# C6TGR3 – Longin domain-containing protein in Glycine max

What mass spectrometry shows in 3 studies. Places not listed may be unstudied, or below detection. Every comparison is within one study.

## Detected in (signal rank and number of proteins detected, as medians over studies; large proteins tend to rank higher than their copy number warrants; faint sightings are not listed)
• seed	#880 of 3500 (1 study)
• alternative protein food	#1500 of 4300 (1 study)
• leaf	#2800 of 7200 (1 study)